Proteins in conditioned medium of human patient-derived neuroblastoma tumoroids (1 to 203 of 1222)

Patient-derived tumoroids from high-risk neuroblastoma, a childhood tumour of the developing sympathetic nervous system, were kept for 24 hours in plain DMEM. The medium was then cleared of cells and debris, concentrated on a 3 kDa filter and analysed by label-free mass spectrometry. The aim was to catalogue factors the tumour releases that might suppress T cells, including CAR T cells, such as the cytokine MIF and the growth factor midkine.

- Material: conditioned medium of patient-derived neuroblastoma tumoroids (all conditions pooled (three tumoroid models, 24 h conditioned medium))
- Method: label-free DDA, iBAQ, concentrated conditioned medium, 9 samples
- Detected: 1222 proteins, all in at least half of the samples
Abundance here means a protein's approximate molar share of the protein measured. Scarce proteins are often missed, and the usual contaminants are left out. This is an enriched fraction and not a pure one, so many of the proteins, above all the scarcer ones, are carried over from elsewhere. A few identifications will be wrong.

Ubiquitin-ribosomal protein eS31 fusion protein (RPS27A) [P62979]: 6.1%, annotated in: cytoplasm and nucleus; Prothymosin alpha (PTMA) [P06454]: 4.1%, annotated in: nucleus; Calmodulin-2 (CALM2/CALM1/CALM3) [P0DP24]: 2.2%, annotated in: cytoplasm and cytoskeleton; Peptidyl-prolyl cis-trans isomerase A (PPIA) [P62937]: 1.9%, annotated in: cytoplasm and secreted; 14-3-3 protein epsilon (YWHAE) [P62258]: 1.9%, annotated in: nucleus and cytoplasm; Actin, cytoplasmic 2 (ACTG1) [P63261]: 1.8%, annotated in: cytoplasm and cytoskeleton; L-lactate dehydrogenase B chain (LDHB) [P07195]: 1.8%, annotated in: cytoplasm and mitochondrion; Small ubiquitin-related modifier 2 (SUMO2/SUMO4/SUMO3) [P61956]: 1.5%, annotated in: nucleus and pml body; Midkine (MDK) [P21741]: 1.3%, annotated in: secreted; Chromogranin-A (CHGA) [P10645]: 1.3%, annotated in: secreted and cytoplasmic vesicle; Cofilin-1 (CFL1) [P23528]: 1.3%, annotated in: nucleus and cytoplasm; Tubulin alpha-1B chain (TUBA1B/TUBA4A) [P68363]: 1.3%, annotated in: cytoplasm and cytoskeleton; 14-3-3 protein zeta/delta (YWHAZ) [P63104]: 1.3%, annotated in: cytoplasm and melanosome; Nucleoside diphosphate kinase B (NME2) [P22392]: 1.3%, annotated in: cytoplasm and cell projection; Alpha-enolase (ENO1) [P06733]: 1.2%, annotated in: cytoplasm and cell membrane.
Heat shock protein HSP 90-alpha (HSP90AA1) [P07900]: 1.2%, annotated in: nucleus and cytoplasm; L-lactate dehydrogenase A chain (LDHA) [P00338]: 1.1%, annotated in: cytoplasm; Ubiquitin carboxyl-terminal hydrolase isozyme L1 (UCHL1) [P09936]: 1.1%, annotated in: cytoplasm and endoplasmic reticulum; Rho GDP-dissociation inhibitor 1 (ARHGDIA) [P52565]: 1.1%, annotated in: cytoplasm; Heterogeneous nuclear ribonucleoproteins A2/B1 (HNRNPA2B1) [P22626]: 0.99%, annotated in: nucleus and nucleoplasm; Tubulin beta-4B chain (TUBB4B) [P68371]: 0.95%, annotated in: cytoplasm and cytoskeleton; Glutathione S-transferase P (GSTP1) [P09211]: 0.89%, annotated in: cytoplasm and mitochondrion; Triosephosphate isomerase (TPI1) [P60174]: 0.78%, annotated in: cytoplasm; Stathmin (STMN1) [P16949]: 0.77%, annotated in: cytoplasm and cytoskeleton; Thioredoxin (TXN) [P10599]: 0.77%, annotated in: nucleus and cytoplasm; Glyceraldehyde-3-phosphate dehydrogenase (GAPDH) [P04406]: 0.75%, annotated in: cytoplasm and cytosol; Histone H2A type 2-A (H2AC18/H2AC25) [Q6FI13]: 0.72%, annotated in: nucleus and chromosome; Profilin-1 (PFN1) [P07737]: 0.72%, annotated in: cytoplasm and cytoskeleton; Peroxiredoxin-1 (PRDX1) [Q06830]: 0.69%, annotated in: cytoplasm and melanosome; Elongation factor 1-alpha 1 (EEF1A1) [P68104]: 0.67%, annotated in: cytoplasm and nucleus.
Phosphatidylethanolamine-binding protein 1 (PEBP1) [P30086]: 0.67%, annotated in: cytoplasm; Nucleophosmin (NPM1) [P06748]: 0.61%, annotated in: nucleus and nucleolus; Nucleolin (NCL) [P19338]: 0.6%, annotated in: nucleus and nucleolus; Brain acid soluble protein 1 (BASP1) [P80723]: 0.6%, annotated in: cell membrane and cell projection; Large ribosomal subunit protein P2 (RPLP2) [P05387]: 0.59%; Peroxiredoxin-2 (PRDX2) [P32119]: 0.58%, annotated in: cytoplasm; 14-3-3 protein theta (YWHAQ) [P27348]: 0.54%, annotated in: cytoplasm; Heat shock protein HSP 90-beta (HSP90AB1) [P08238]: 0.5%, annotated in: cytoplasm and melanosome; Heat shock cognate 71 kDa protein (HSPA8) [P11142]: 0.49%, annotated in: cytoplasm and melanosome; Fatty acid-binding protein 5 (FABP5) [Q01469]: 0.48%, annotated in: cytoplasm and nucleus; 10 kDa heat shock protein, mitochondrial (HSPE1) [P61604]: 0.48%, annotated in: mitochondrion; Creatine kinase B-type (CKB) [P12277]: 0.47%, annotated in: cytoplasm and cytosol; Pigment epithelium-derived factor (SERPINF1) [P36955]: 0.47%, annotated in: secreted and melanosome; Heterogeneous nuclear ribonucleoprotein D0 (HNRNPD) [Q14103]: 0.44%, annotated in: nucleus and cytoplasm; Testican-1 (SPOCK1) [Q08629]: 0.42%, annotated in: secreted and extracellular space.
Acidic leucine-rich nuclear phosphoprotein 32 family member A (ANP32A) [P39687]: 0.42%, annotated in: nucleus and cytoplasm; GTP-binding nuclear protein Ran (RAN) [P62826]: 0.42%, annotated in: nucleus and cytoplasm; Elongation factor 1-beta (EEF1B2) [P24534]: 0.41%; Superoxide dismutase [Cu-Zn] (SOD1) [P00441]: 0.4%, annotated in: cytoplasm and nucleus; Pyruvate kinase PKM (PKM) [P14618]: 0.39%, annotated in: cytoplasm and nucleus; Macrophage migration inhibitory factor (MIF) [P14174]: 0.39%, annotated in: secreted and cytoplasm; High mobility group protein B1 (HMGB1/HMGB1P1) [P09429]: 0.39%, annotated in: nucleus and chromosome; Small ribosomal subunit protein eS28 (RPS28) [P62857]: 0.38%, annotated in: cytoplasm and cytosol; Metalloproteinase inhibitor 2 (TIMP2) [P16035]: 0.37%, annotated in: secreted; Y-box-binding protein 1 (YBX1) [P67809]: 0.35%, annotated in: cytoplasm and nucleus; Histone H2B type 1-N (H2BC15/H2BC5) [Q99877]: 0.33%, annotated in: nucleus and chromosome; Heterogeneous nuclear ribonucleoprotein A1 (HNRNPA1) [P09651]: 0.32%, annotated in: nucleus and cytoplasm; Insulin-like growth factor-binding protein 2 (IGFBP2) [P18065]: 0.31%, annotated in: secreted; Ubiquitin-like protein NEDD8 (NEDD8) [Q15843]: 0.31%, annotated in: nucleus; 14-3-3 protein beta/alpha (YWHAB) [P31946]: 0.3%, annotated in: cytoplasm and melanosome.
High mobility group protein B2 (HMGB2) [P26583]: 0.3%, annotated in: nucleus and chromosome; Nuclear ubiquitous casein and cyclin-dependent kinase substrate 1 (NUCKS1) [Q9H1E3]: 0.3%, annotated in: nucleus and chromosome; Tubulin beta chain (TUBB) [P07437]: 0.29%, annotated in: cytoplasm and cytoskeleton; Malate dehydrogenase, cytoplasmic (MDH1) [P40925]: 0.29%, annotated in: cytoplasm and cytosol; Stathmin-2 (STMN2) [Q93045]: 0.29%, annotated in: cytoplasm and perinuclear region; Histone H1.3 (H1-3) [P16402]: 0.28%, annotated in: nucleus and chromosome; Dihydropyrimidinase-related protein 2 (DPYSL2) [Q16555]: 0.27%, annotated in: cytoplasm and cytosol; Myristoylated alanine-rich C-kinase substrate (MARCKS) [P29966]: 0.27%, annotated in: cell membrane and cytoplasm; Transketolase (TKT) [P29401]: 0.26%; Histone H4 (H4C1) [P62805]: 0.26%, annotated in: nucleus and chromosome; Phosphoglycerate mutase 1 (PGAM1) [P18669]: 0.26%; Fructose-bisphosphate aldolase A (ALDOA) [P04075]: 0.26%, annotated in: cytoplasm and myofibril; Tubulin-specific chaperone A (TBCA) [O75347]: 0.25%, annotated in: cytoplasm and cytoskeleton; Large ribosomal subunit protein P1 (RPLP1) [P05386]: 0.24%; 60 kDa heat shock protein, mitochondrial (HSPD1) [P10809]: 0.24%, annotated in: mitochondrion.
Enhancer of rudimentary homolog (ERH) [P84090]: 0.24%, annotated in: nucleus; Ubiquitin-conjugating enzyme E2 N (UBE2N/UBE2NL) [P61088]: 0.23%, annotated in: nucleus and cytoplasm; 14-3-3 protein sigma (SFN) [P31947]: 0.23%, annotated in: cytoplasm and nucleus; Peptidyl-prolyl cis-trans isomerase B (PPIB) [P23284]: 0.23%, annotated in: virion and endoplasmic reticulum; Hsc70-interacting protein (ST13/ST13P4) [P50502]: 0.22%, annotated in: cytoplasm; Large ribosomal subunit protein uL10 (RPLP0/RPLP0P6) [P05388]: 0.22%, annotated in: nucleus and cytoplasm; Histone H3.1t (H3-4/H3-3A) [Q16695]: 0.22%, annotated in: nucleus and chromosome; Large ribosomal subunit protein eL8 (RPL7A) [P62424]: 0.22%, annotated in: cytoplasm; Insulin-like growth factor-binding protein-like 1 (IGFBPL1) [Q8WX77]: 0.22%, annotated in: secreted; Serine/arginine-rich splicing factor 1 (SRSF1) [Q07955]: 0.21%, annotated in: cytoplasm and nucleus; Dopamine beta-hydroxylase (DBH) [P09172]: 0.21%, annotated in: cytoplasmic vesicle and secretory vesicle lumen; Serine/arginine-rich splicing factor 3 (SRSF3) [P84103]: 0.21%, annotated in: nucleus and cytoplasm; Heterogeneous nuclear ribonucleoprotein A/B (HNRNPAB) [Q99729]: 0.21%, annotated in: nucleus and cytoplasm; Parkinson disease protein 7 (PARK7) [Q99497]: 0.21%, annotated in: cell membrane and cytoplasm; Cytochrome c (CYCS) [P99999]: 0.2%, annotated in: mitochondrion.
Cystatin-C (CST3) [P01034]: 0.2%, annotated in: secreted; cDNA, FLJ96580, highly similar to Homo sapiens hepatoma-derived growth factor (high-mobility group protein 1-like) (HDGF), mRNA (B2RDE8): 0.2%; Cellular retinoic acid-binding protein 1 (CRABP1) [P29762]: 0.2%, annotated in: cytoplasm; Stress-induced-phosphoprotein 1 (STIP1) [P31948]: 0.2%, annotated in: cytoplasm and nucleus; Signal recognition particle 9 kDa protein (SRP9) [P49458]: 0.19%, annotated in: cytoplasm; Activated RNA polymerase II transcriptional coactivator p15 (SUB1) [P53999]: 0.19%, annotated in: nucleus; Protein SETSIP (SETSIP) [P0DME0]: 0.19%, annotated in: cytoplasm and nucleus; Large ribosomal subunit protein eL19 (RPL19) [P84098]: 0.19%, annotated in: cytoplasm; Large ribosomal subunit protein eL18 (RPL18) [Q07020]: 0.19%, annotated in: cytoplasm and cytosol; Phosphoglycerate kinase 1 (PGK1) [P00558]: 0.19%, annotated in: cytoplasm and cytosol; Rab GDP dissociation inhibitor beta (GDI2) [P50395]: 0.19%, annotated in: cytoplasm and membrane; MARCKS-related protein (MARCKSL1) [P49006]: 0.19%, annotated in: cytoplasm and cytoskeleton; Glucose-6-phosphate isomerase (B4DVJ0): 0.18%; Large ribosomal subunit protein uL2 (RPL8) [P62917]: 0.18%, annotated in: cytoplasm; Elongation factor 2 (EEF2) [P13639]: 0.18%, annotated in: cytoplasm and nucleus.
High mobility group protein HMG-I/HMG-Y (HMGA1) [P17096]: 0.18%, annotated in: nucleus and chromosome; Amyloid-beta precursor protein (APP) [P05067]: 0.18%, annotated in: cell membrane and membrane; Ran-specific GTPase-activating protein (RANBP1) [P43487]: 0.18%; Beta-2-microglobulin (B2M) [P61769]: 0.18%, annotated in: secreted and cell surface; Small ribosomal subunit protein eS8 (RPS8) [P62241]: 0.18%, annotated in: cytoplasm and membrane; Large ribosomal subunit protein eL14 (RPL14) [E7EPB3]: 0.17%; Barrier-to-autointegration factor (BANF1) [O75531]: 0.17%, annotated in: nucleus and chromosome; Protein disulfide-isomerase A3 (PDIA3) [P30101]: 0.17%, annotated in: endoplasmic reticulum and melanosome; Peptidyl-prolyl cis-trans isomerase FKBP1A (FKBP1A) [P62942]: 0.17%, annotated in: cytoplasm and cytosol; 14-3-3 protein eta (YWHAH) [Q04917]: 0.17%; Large ribosomal subunit protein uL4 (RPL4) [P36578]: 0.17%, annotated in: cytoplasm; Small ribosomal subunit protein eS12 (RPS12) [P25398]: 0.17%, annotated in: cytoplasm and nucleus; Peroxiredoxin-6 (PRDX6) [P30041]: 0.16%, annotated in: cytoplasm and lysosome; Heterogeneous nuclear ribonucleoproteins C1/C2 (HNRNPC) [P07910]: 0.16%, annotated in: nucleus; Tyrosine-protein kinase receptor (DKFZp686J1372) [Q5HYB6]: 0.16%.
Large ribosomal subunit protein eL29 (RPL29) [P47914]: 0.16%, annotated in: cytoplasm; Gamma-enolase (ENO2) [P09104]: 0.16%, annotated in: cytoplasm and cell membrane; Heterogeneous nuclear ribonucleoprotein K (HNRPK) [Q5EC54]: 0.16%; Small nuclear ribonucleoprotein Sm D2 (SNRPD2) [P62316]: 0.16%, annotated in: cytoplasm and cytosol; Small nuclear ribonucleoprotein Sm D3 (SNRPD3) [P62318]: 0.15%, annotated in: cytoplasm and cytosol; Protein delta homolog 1 (DLK1) [P80370]: 0.15%, annotated in: membrane and cytoplasm; Splicing factor, proline- and glutamine-rich (SFPQ) [P23246]: 0.15%, annotated in: nucleus and cytoplasm; Proteasome subunit alpha type-7 (PSMA7) [O14818]: 0.15%, annotated in: cytoplasm and nucleus; Procollagen C-endopeptidase enhancer 1 (PCOLCE) [Q15113]: 0.15%, annotated in: secreted; Large ribosomal subunit protein eL13 (RPL13) [P26373]: 0.15%, annotated in: cytoplasm; Small ribosomal subunit protein eS21 (RPS21) [P63220]: 0.15%, annotated in: cytoplasm and cytosol; Secretogranin-1 (CHGB) [P05060]: 0.15%, annotated in: secreted; T-complex protein 1 subunit theta (CCT8) [P50990]: 0.15%, annotated in: cytoplasm and cytoskeleton; Fascin (FSCN1) [Q16658]: 0.14%, annotated in: cytoplasm and cytosol; Peptidyl-prolyl cis-trans isomerase FKBP4 (FKBP4) [Q02790]: 0.14%, annotated in: cytoplasm and cytosol.
Large ribosomal subunit protein uL1 (RPL10A) [P62906]: 0.14%, annotated in: cytoplasm; DNA repair nuclease/redox regulator APEX1 (APEX1) [P27695]: 0.14%, annotated in: nucleus and nucleolus; Large ribosomal subunit protein uL15 (RPL27A) [P46776]: 0.14%, annotated in: cytoplasm; Transitional endoplasmic reticulum ATPase (VCP) [P55072]: 0.14%, annotated in: cytoplasm and cytosol; Heterogeneous nuclear ribonucleoprotein D-like (HNRNPDL) [O14979]: 0.14%, annotated in: nucleus and cytoplasm; Small ribosomal subunit protein uS3 (RPS3) [P23396]: 0.14%, annotated in: cytoplasm and nucleus; Large ribosomal subunit protein eL34 (RPL34) [P49207]: 0.14%, annotated in: cytoplasm and cytosol; Deoxyuridine 5'-triphosphate nucleotidohydrolase, mitochondrial (DUT) [P33316]: 0.14%, annotated in: nucleus and mitochondrion; Rab GDP dissociation inhibitor alpha (GDI1) [P31150]: 0.14%, annotated in: cytoplasm and Golgi; Large ribosomal subunit protein uL30 (RPL7) [P18124]: 0.14%, annotated in: cytoplasm; Calreticulin (CALR) [P27797]: 0.14%, annotated in: endoplasmic reticulum and cytoplasm; Non-histone chromosomal protein HMG-14 (HMGN1) [P05114]: 0.14%, annotated in: nucleus and cytoplasm; UV excision repair protein RAD23 homolog B (RAD23B) [P54727]: 0.14%, annotated in: nucleus and cytoplasm; Malate dehydrogenase, mitochondrial (MDH2) [P40926]: 0.14%, annotated in: mitochondrion; Complement component 1 Q subcomponent-binding protein, mitochondrial (C1QBP) [Q07021]: 0.13%, annotated in: mitochondrion and nucleus.
Jupiter microtubule associated homolog 1 (JPT1) [Q9UK76]: 0.13%, annotated in: nucleus and cytoplasm; Clathrin light chain A (CLTA) [P09496]: 0.13%, annotated in: cytoplasmic vesicle membrane and membrane; Transgelin-2 (TAGLN2) [P37802]: 0.13%; Proteasome subunit alpha type-4 (PSMA4) [P25789]: 0.13%, annotated in: cytoplasm and nucleus; Serine/arginine-rich splicing factor 2 (SRSF2) [Q01130]: 0.13%, annotated in: nucleus and nucleoplasm; Endoplasmic reticulum chaperone BiP (HSPA5) [P11021]: 0.13%, annotated in: endoplasmic reticulum and melanosome; Large ribosomal subunit protein eL15 (RPL15) [P61313]: 0.13%, annotated in: cytoplasm; Profilin-2 (PFN2) [P35080]: 0.13%, annotated in: cytoplasm and cytoskeleton; Large ribosomal subunit protein uL11 (RPL12) [P30050]: 0.13%, annotated in: cytoplasm; CD81 antigen (CD81) [P60033]: 0.12%, annotated in: cell membrane and basolateral cell membrane; Ubiquitin-conjugating enzyme E2 variant 1 (UBE2V1) [Q13404]: 0.12%, annotated in: nucleus; Endoplasmin (HSP90B1) [P14625]: 0.12%, annotated in: endoplasmic reticulum and sarcoplasmic reticulum lumen; Prefoldin subunit 6 (PFDN6) [O15212]: 0.12%; Large ribosomal subunit protein eL6 (RPL6) [Q02878]: 0.12%, annotated in: cytoplasm and cytosol; Elongation factor 1-gamma (EEF1G) [P26641]: 0.12%.
Phosphoserine aminotransferase (PSAT1) [Q9Y617]: 0.12%; Small ribosomal subunit protein uS2 (RPSA/RPSA2) [P08865]: 0.12%, annotated in: cell membrane and cytoplasm; Large ribosomal subunit protein eL36 (RPL36) [Q9Y3U8]: 0.12%, annotated in: cytoplasm and cytosol; Neuromodulin (GAP43) [P17677]: 0.11%, annotated in: cell membrane and cell projection; Large ribosomal subunit protein eL24 (RPL24) [P83731]: 0.11%, annotated in: cytoplasm; Small ribosomal subunit protein uS4 (RPS9) [P46781]: 0.11%, annotated in: cytoplasm and nucleus; Large ribosomal subunit protein uL18 (RPL5) [P46777]: 0.11%, annotated in: cytoplasm and nucleus; Cold-inducible RNA-binding protein (CIRBP) [Q14011]: 0.11%, annotated in: nucleus and nucleoplasm; 14-3-3 protein gamma (YWHAG) [P61981]: 0.11%, annotated in: cytoplasm and cytosol; Lamin-B1 (LMNB1) [P20700]: 0.11%, annotated in: nucleus; Histone-binding protein RBBP4 (RBBP4) [Q09028]: 0.11%, annotated in: nucleus and chromosome; Lupus La protein (SSB) [P05455]: 0.11%, annotated in: nucleus; High mobility group protein B3 (HMGB3) [O15347]: 0.11%, annotated in: nucleus and chromosome; Heat shock 70 kDa protein 4 (HSPA4) [P34932]: 0.1%, annotated in: cytoplasm; T-complex protein 1 subunit zeta (CCT6A) [P40227]: 0.1%, annotated in: cytoplasm.
Large ribosomal subunit protein uL29 (RPL35) [P42766]: 0.1%, annotated in: cytoplasm; Calcyclin-binding protein (CACYBP) [Q9HB71]: 0.1%, annotated in: nucleus and cytoplasm; Eukaryotic translation initiation factor 5A-1 (EIF5A/EIF5AL1/EIF5A2) [P63241]: 0.1%, annotated in: cytoplasm and nucleus; Acidic leucine-rich nuclear phosphoprotein 32 family member B (ANP32B) [Q92688]: 0.1%, annotated in: nucleus and cytoplasm; Bifunctional phosphoribosylaminoimidazole carboxylase/phosphoribosylaminoimidazole succinocarboxamide synthetase (PAICS) [P22234]: 0.1%; Small ribosomal subunit protein eS25 (RPS25) [P62851]: 0.099%, annotated in: cytoplasm; Small ribosomal subunit protein eS6 (RPS6) [P62753]: 0.099%, annotated in: cytoplasm and nucleus; Proteasome subunit alpha type-6 (PSMA6) [P60900]: 0.099%, annotated in: cytoplasm and nucleus; Large ribosomal subunit protein eL20 (RPL18A) [Q02543]: 0.098%, annotated in: cytoplasm; Chromobox protein homolog 3 (CBX3) [Q13185]: 0.098%, annotated in: nucleus; Inorganic pyrophosphatase (PPA1) [Q15181]: 0.097%, annotated in: cytoplasm; Adenosylhomocysteinase (AHCY) [P23526]: 0.097%, annotated in: cytoplasm and melanosome; Calsyntenin-1 (CLSTN1) [O94985]: 0.096%, annotated in: postsynaptic cell membrane and endoplasmic reticulum; X-ray repair cross-complementing protein 6 (XRCC6) [P12956]: 0.095%, annotated in: nucleus and chromosome; Proliferation-associated protein 2G4 (PA2G4) [Q9UQ80]: 0.095%, annotated in: cytoplasm and nucleus.
T-complex protein 1 subunit alpha (TCP1) [P17987]: 0.093%, annotated in: cytoplasm and cytosol; Myosin light polypeptide 6 (MYL6) [P60660]: 0.093%; Nascent polypeptide-associated complex subunit alpha (NACA) [Q13765]: 0.092%, annotated in: cytoplasm and nucleus; Translationally-controlled tumor protein (TPT1) [P13693]: 0.09%, annotated in: cytoplasm; SUMO-conjugating enzyme UBC9 (UBE2I) [P63279]: 0.09%, annotated in: nucleus and cytoplasm; Acyl-CoA-binding protein (DBI) [P07108]: 0.09%, annotated in: endoplasmic reticulum and Golgi; Lactoylglutathione lyase (GLO1) [Q04760]: 0.089%; Golgi membrane protein 1 (GOLM1) [Q8NBJ4]: 0.089%, annotated in: Golgi.

Midkine, chromogranin A, testican-1 (SPOCK1) and pigment epithelium-derived factor are genuinely secreted and rank high; chromogranin A fits the neuroendocrine origin of neuroblastoma. Much of the top of the list is abundant cytosolic protein, such as glycolytic enzymes, 14-3-3 proteins, cofilin and histones, which most likely entered the medium from dying or leaky cells rather than by secretion. Such conditioned-medium lists therefore mix true secretion with cell release. Values are each protein's share of the total molar signal in the sample, not absolute amounts. The nine replicates come from only three tumoroid models.